== C06B3.6, DUF3444 domain-containing protein in Caenorhabditis elegans [Q17705] ==

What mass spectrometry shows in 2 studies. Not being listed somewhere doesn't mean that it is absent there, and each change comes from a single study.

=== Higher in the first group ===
- whole L1 larvae of Caenorhabditis elegans (wild type N2); UV-B (60 mJ/cm2, 6 h) vs mock treatment: 5.2-fold (n=5)
- whole L1 larvae of Caenorhabditis elegans lin-52(n771) mutants; UV-B (60 mJ/cm2, 6 h) vs mock treatment: 4.9-fold (n=5)

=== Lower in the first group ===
- whole adult C. elegans worms; day 5 vs day 1 of adulthood, wild type: 3-fold (n=4)
- whole adult C. elegans worms; day 15 vs day 1 of adulthood, wild type: quantified only in WT day 1 (n=4)